# Spty2d1 Protein SPT2 homolog, Rattus norvegicus

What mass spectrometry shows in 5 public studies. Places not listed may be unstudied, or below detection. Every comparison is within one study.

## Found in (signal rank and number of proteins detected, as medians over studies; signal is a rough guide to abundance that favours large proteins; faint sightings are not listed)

R28 cells	#2400 of 4200 (1 study)
INS-1E cells	#4500 of 10000 (1 study)
heart primordium	#4900 of 7200 (1 study)

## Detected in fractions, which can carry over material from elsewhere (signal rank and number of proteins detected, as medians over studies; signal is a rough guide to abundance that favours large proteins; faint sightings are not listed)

INS-1E cells, membranes	#2500 of 9300 (1 study)

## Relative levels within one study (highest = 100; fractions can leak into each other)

fractions of INS-1E cells: membranes 100, whole 38, nucleus 30

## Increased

colonic epithelial cells isolated from male Wistar Munich rats | bile acid diet (1% w/w, 10 days) vs control diet | 1.3-fold (n=5)

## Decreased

liver microsomal fraction of adult male Wistar rats | amphetamine (4 mg/kg daily, 10 days) vs saline control | quantified only in control (n=3)

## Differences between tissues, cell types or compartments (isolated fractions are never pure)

Rattus norvegicus INS-1E cells | membrane fraction vs total lysate | 2.1-fold higher (n=3)